== Zea mays Dehydroascorbate reductase (DHAR2) ==

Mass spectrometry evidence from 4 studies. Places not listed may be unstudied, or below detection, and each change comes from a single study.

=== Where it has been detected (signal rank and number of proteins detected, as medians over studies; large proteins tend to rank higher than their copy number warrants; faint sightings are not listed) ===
- leaf (Zea mays with Bipolaris maydis) | rank 73 of 680 (1 study)
- leaf | rank 240 of 1500 (2 studies, 130 to 340)

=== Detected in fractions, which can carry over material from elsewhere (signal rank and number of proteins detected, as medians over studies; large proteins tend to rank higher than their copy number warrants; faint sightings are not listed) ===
- leaf, depleted of abundant proteins | rank 440 of 2100 (1 study)